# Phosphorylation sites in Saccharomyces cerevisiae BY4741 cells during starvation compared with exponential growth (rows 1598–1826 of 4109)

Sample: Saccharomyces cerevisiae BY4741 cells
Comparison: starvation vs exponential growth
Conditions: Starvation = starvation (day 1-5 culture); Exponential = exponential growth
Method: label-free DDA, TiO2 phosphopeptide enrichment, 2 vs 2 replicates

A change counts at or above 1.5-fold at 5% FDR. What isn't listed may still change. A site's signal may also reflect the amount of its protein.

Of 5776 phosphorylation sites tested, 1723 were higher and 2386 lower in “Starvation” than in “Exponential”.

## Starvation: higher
BCY1 S81 [P07278]	6.8×, 2/2 agree
LAS17 T380 [Q12446]	6.7×, 2/2 agree
TRI1 T209 [Q05024]	6.7×, 2/2 agree
AZF1 S128 [P41696]	6.7×, 2/2 agree
STM1 S118 [P39015]	6.7×, 2/2 agree
YHR097C S222 [P38809]	6.7×, 2/2 agree
EIS1 S139 [Q05050]	6.7×, 2/2 agree
AIM21 S281 [P40563]	6.7×, 2/2 agree
SIZ1 S794 [Q04195]	6.7×, 2/2 agree
SIP1 S385 [P32578]	6.7×, 2/2 agree
YPL247C S12 [Q12523]	6.6×, 2/2 agree
ARP5 T24 [P53946]	6.6×, 2/2 agree
HRK1 S498 [Q08732]	6.6×, 2/2 agree
HRB1 S355 [P38922]	6.6×, 2/2 agree
ADR1 S212 [P07248]	6.6×, 2/2 agree
BCY1 S77 [P07278]	6.6×, 2/2 agree
ENT1 T364 [Q12518]	6.6×, 2/2 agree
VIP1 S77 [Q06685]	6.6×, 2/2 agree
TEF1 S438 [P02994]	6.6×, 2/2 agree
YGR130C S257 [P53278]	6.6×, 2/2 agree
NET1 S734 [P47035]	6.5×, 2/2 agree
TUP1 T616 [P16649]	6.5×, 2/2 agree
SGF73 S187 [P53165]	6.5×, 2/2 agree
AMD1 S61 [P15274]	6.5×, 2/2 agree
EDE1 T261 [P34216]	6.5×, 2/2 agree
RAD2 S118 [P07276]	6.5×, 2/2 agree
VID30 S147 [P53076]	6.5×, 2/2 agree
SEC16 S30 [P48415]	6.5×, 2/2 agree
MSN2 S632 [P33748]	6.5×, 2/2 agree
HBT1 S41 [Q07653]	6.5×, 2/2 agree
COG3 S645 [P40094]	6.4×, 2/2 agree
EBP2 S400 [P36049]	6.4×, 2/2 agree
ACC1 S1148 [Q00955]	6.4×, 2/2 agree
STB2 S594 [P46679]	6.4×, 2/2 agree
NPR1 S357 [P22211]	6.4×, 2/2 agree
YDL129W S185 [Q07555]	6.4×, 2/2 agree
SRO9 S160 [P25567]	6.4×, 2/2 agree
SPP41 S564 [P38904]	6.4×, 2/2 agree
ABP1 S481 [P15891]	6.4×, 2/2 agree
RAD23 T139 [P32628]	6.3×, 2/2 agree
TSA1 T174 [P34760]	6.3×, 2/2 agree
DUF1 T774 [Q99247]	6.3×, 2/2 agree
KIN2 S151 [P13186]	6.3×, 2/2 agree
FBP26 S446 [P32604]	6.3×, 2/2 agree
RGC1 T1026 [Q06108]	6.3×, 2/2 agree
SYH1 S648 [Q02875]	6.3×, 2/2 agree
CRZ1 S427 [P53968]	6.3×, 2/2 agree
UIP4 S185 [Q08926]	6.3×, 2/2 agree
TIF4632 S872 [P39936]	6.3×, 2/2 agree
BEM1 S255 [P29366]	6.3×, 2/2 agree
PAB1 S560 [P04147]	6.3×, 2/2 agree
DUF1 S748 [Q99247]	6.2×, 2/2 agree
SPA2 S1062 [P23201]	6.2×, 2/2 agree
NNK1 S193 [P36003]	6.2×, 2/2 agree
DBP5 S43 [P20449]	6.2×, 2/2 agree
TFB6 S342 [Q08816]	6.2×, 2/2 agree
TDH2 T182 [P00358]	6.2×, 2/2 agree
ENT1 T346 [Q12518]	6.2×, 2/2 agree
NGR1 S524 [P32831]	6.2×, 2/2 agree
CTR1 S319 [P49573]	6.2×, 2/2 agree
MSC3 S392 [Q05812]	6.2×, 2/2 agree
CAJ1 S136 [P39101]	6.2×, 2/2 agree
ATG31 S174 [Q12421]	6.2×, 2/2 agree
YSP2 S505 [Q06681]	6.2×, 2/2 agree
ASF1 T270 [P32447]	6.2×, 2/2 agree
SNF2 S716 [P22082]	6.2×, 2/2 agree
RGD1 S348 [P38339]	6.1×, 2/2 agree
BEM3 S31 [P32873]	6.1×, 2/2 agree
TRS85 S95 [P46944]	6.1×, 2/2 agree
YAP1802 S284 [P53309]	6.1×, 2/2 agree
TIF4632 S853 [P39936]	6.1×, 2/2 agree
TDA1 S509 [Q03533]	6.1×, 2/2 agree
PST2 S175 [Q12335]	6.1×, 2/2 agree
RAS1 S211 [P01119]	6×, 2/2 agree
YGR130C S803 [P53278]	6×, 2/2 agree
PFK26 S667 [P40433]	6×, 2/2 agree
YGR250C S44 [P53316]	6×, 2/2 agree
YMR196W S984 [Q04336]	6×, 2/2 agree
HMO1 S153 [Q03973]	6×, 2/2 agree
GLN3 S276 [P18494]	6×, 2/2 agree
RIM15 S547 [P43565]	5.9×, 2/2 agree
CAB3 S139 [P36076]	5.9×, 2/2 agree
SEC16 S1778 [P48415]	5.9×, 2/2 agree
YNG2 T185 [P38806]	5.9×, 2/2 agree
PMD1 S302 [P32634]	5.9×, 2/2 agree
ENT2 T450 [Q05785]	5.9×, 2/2 agree
MEH1 S123 [Q02205]	5.9×, 2/2 agree
MET30 S47 [P39014]	5.9×, 2/2 agree
EIS1 S19 [Q05050]	5.8×, 2/2 agree
CYR1 S527 [P08678]	5.8×, 2/2 agree
BDF1 S269 [P35817]	5.8×, 2/2 agree
PPZ1 S194 [P26570]	5.8×, 2/2 agree
PAF1 T425 [P38351]	5.8×, 2/2 agree
VHS3 T90 [Q08438]	5.8×, 2/2 agree

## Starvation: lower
MIL1 S1037 [P43564]	6.1×, 2/2 agree
UTP14 S488 [Q04500]	6.1×, 2/2 agree
TPO3 T52 [Q06451]	6.1×, 2/2 agree
MLF3 S171 [P32047]	6×, 2/2 agree
SSD1 S42 [P24276]	6×, 2/2 agree
UBR1 S292 [P19812]	6×, 2/2 agree
VHS2 S65 [P40463]	6×, 2/2 agree
SOK2 S771 [P53438]	6×, 2/2 agree
YGL140C S566 [P53120]	6×, 2/2 agree
WHI3 T479 [P34761]	6×, 2/2 agree
PAR32 S36 [Q12515]	6×, 2/2 agree
PUF6 S34 [Q04373]	6×, 2/2 agree
REG1 S572 [Q00816]	5.9×, 2/2 agree
YGR126W T152 [P53274]	5.9×, 2/2 agree
SEG1 S895 [Q04279]	5.9×, 2/2 agree
FYV8 S92 [P46949]	5.9×, 2/2 agree
ECM3 S319 [Q99252]	5.9×, 2/2 agree
DIG2 S270 [Q03373]	5.9×, 2/2 agree
SCT1 S641 [P32784]	5.9×, 2/2 agree
NHA1 T874 [Q99271]	5.8×, 2/2 agree
ALY2 S213 [P47029]	5.8×, 2/2 agree
SKY1 T383 and/or S393 [Q03656]	5.8×, 2/2 agree
SSF1 T301 [P38789]	5.8×, 2/2 agree
WHI4 S22 [Q07655]	5.8×, 2/2 agree
NHA1 T876 [Q99271]	5.8×, 2/2 agree
NUM1 S2494 [Q00402]	5.8×, 2/2 agree
ITR2 T603 [P30606]	5.8×, 2/2 agree
SKY1 S449 [Q03656]	5.8×, 2/2 agree
DNF2 S396 [Q12675]	5.8×, 2/2 agree
ATG13 S649 [Q06628]	5.8×, 2/2 agree
NMA1 S111 [Q06178]	5.8×, 2/2 agree
MEH1 S126 [Q02205]	5.7×, 2/2 agree
LAM5 S113 [P43560]	5.7×, 2/2 agree
DRS2 S102 [P39524]	5.7×, 2/2 agree
EXO84 T496 [P38261]	5.7×, 2/2 agree
ECM3 S291 [Q99252]	5.7×, 2/2 agree
TY1B-PR3 S1095 [P0C2J1]	5.7×, 2/2 agree
RIM15 S768 [P43565]	5.7×, 2/2 agree
RGP1 S363 [P16664]	5.7×, 2/2 agree
FIR1 S169 [P40020]	5.7×, 2/2 agree
PHO91 S295 [P27514]	5.7×, 2/2 agree
PEX30 S424 [Q06169]	5.7×, 2/2 agree
QDR2 S21 and/or S24 [P40474]	5.6×, 2/2 agree
BOI2 S523 [P39969]	5.6×, 2/2 agree
SPA2 S646 [P23201]	5.6×, 2/2 agree
YPK9 S171 [Q12697]	5.6×, 2/2 agree
SLG1 S320 [P54867]	5.6×, 2/2 agree
BNI5 S179 [P53890]	5.6×, 2/2 agree
SAP185 S135 [P40856]	5.6×, 2/2 agree
ADP1 S702 [P25371]	5.6×, 2/2 agree
VTS1 S319 [Q08831]	5.6×, 2/2 agree
ESF2 S47 and/or S51 [P53743]	5.6×, 2/2 agree
BIT61 S144 [P47041]	5.6×, 2/2 agree
ENT5 S405 [Q03769]	5.6×, 2/2 agree
LDB19 T795 [Q12502]	5.6×, 2/2 agree
HAL5 S336 [P38970]	5.5×, 2/2 agree
TPO3 S55 [Q06451]	5.5×, 2/2 agree
RTN1 T219 [Q04947]	5.5×, 2/2 agree
VHS2 S303 [P40463]	5.5×, 2/2 agree
DNF1 T85 [P32660]	5.5×, 2/2 agree
YJR098C S173 [P47139]	5.5×, 2/2 agree
EXO84 S490 [P38261]	5.5×, 2/2 agree
FLC3 S639 [P53121]	5.5×, 2/2 agree
DRN1 S242 [P53255]	5.5×, 2/2 agree
CIN5 S196 [P40917]	5.5×, 2/2 agree
LTE1 S222 [P07866]	5.4×, 2/2 agree
SND1 S542 [Q04007]	5.4×, 2/2 agree
SMY2 S347 [P32909]	5.4×, 2/2 agree
YPK1 S653 [P12688]	5.4×, 2/2 agree
PTK2 S752 [P47116]	5.4×, 2/2 agree
SCP160 S1112 [P06105]	5.4×, 2/2 agree
DSF2 S331 [P38213]	5.4×, 2/2 agree
HAL5 S275 [P38970]	5.4×, 2/2 agree
FRA1 S92 [Q07825]	5.4×, 2/2 agree
ALY1 S573 [P36117]	5.4×, 2/2 agree
GIS4 S622 [Q04233]	5.4×, 2/2 agree
WHI5 S81 [Q12416]	5.4×, 2/2 agree
MTC1 S340 [P47018]	5.4×, 2/2 agree
TSC11 S265 [P40061]	5.4×, 2/2 agree
SAS10 S314 [Q12136]	5.4×, 2/2 agree
NOT3 S303 [P06102]	5.4×, 2/2 agree
RCN2 S160 [Q12044]	5.3×, 2/2 agree
RRP36 S42 [Q12481]	5.3×, 2/2 agree
CDC37 S14 [P06101]	5.3×, 2/2 agree
AGE1 S450 [Q04412]	5.3×, 2/2 agree
QDR3 S57 [P38227]	5.3×, 2/2 agree
CDC3 S41 [P32457]	5.3×, 2/2 agree
NUP1 S54 [P20676]	5.3×, 2/2 agree
PAL1 T436 [Q05518]	5.3×, 2/2 agree
TSR4 S151 [P25040]	5.3×, 2/2 agree
LAS17 S588 [Q12446]	5.3×, 2/2 agree
NIS1 S123 [P53939]	5.3×, 2/2 agree
CBF1 S48 [P17106]	5.3×, 2/2 agree
CLA4 S445 [P48562]	5.3×, 2/2 agree

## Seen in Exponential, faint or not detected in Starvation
SLI15 T589 [P38283]	2/2 replicates
BUD6 S143 [P41697]	2/2 replicates
GIN4 S460 [Q12263]	2/2 replicates
FRK1 S416 [Q03002]	2/2 replicates
SNQ2 S20 and/or S26 and/or S29 [P32568]	2/2 replicates
YOR1 T848 and/or S851 [P53049]	2/2 replicates
HLR1 S295 and/or S299 and/or S300 [Q04429]	2/2 replicates
BUD3 S763 [P25558]	2/2 replicates
YDR090C S248 [Q03193]	2/2 replicates
SKG3 S623 [Q06315]	2/2 replicates
EAF7 S225 [P53911]	2/2 replicates
CLB2 S55 [P24869]	2/2 replicates
CHS3 T538 [P29465]	2/2 replicates
GNP1 S112 [P48813]	2/2 replicates
DNF1 S1563 [P32660]	2/2 replicates
RPL16B S178 [P26785]	2/2 replicates
KSP1 S113 [P38691]	2/2 replicates
PUF4 S210 [P25339]	2/2 replicates
LYP1 S24 [P32487]	2/2 replicates
AXL2 S653 [P38928]	2/2 replicates
YLR407W S73 [Q06070]	2/2 replicates
POL12 S126 [P38121]	2/2 replicates
SST2 S621 [P11972]	2/2 replicates
TAO3 S1144 [P40468]	2/2 replicates
CHS1 S318 [P08004]	2/2 replicates
FAB1 S22 [P34756]	2/2 replicates
SEC10 S485 [Q06245]	2/2 replicates
KSP1 S594 [P38691]	2/2 replicates
EIS1 T720 [Q05050]	2/2 replicates
ADK1 S143 [P07170]	2/2 replicates
LTE1 T561 [P07866]	2/2 replicates
LSB3 S293 [P43603]	2/2 replicates
MPP10 S169 [P47083]	2/2 replicates
ABF1 S215 [P14164]	2/2 replicates
ICS2 S122 [P38284]	2/2 replicates
SEC3 S69 [P33332]	2/2 replicates
TOS7 S271 and/or S274 [Q08157]	2/2 replicates
FRK1 S439 [Q03002]	2/2 replicates
SVL3 S488 [Q03088]	2/2 replicates
SLU7 T208 [Q02775]	2/2 replicates
INN1 S396 and/or S398 [P53901]	2/2 replicates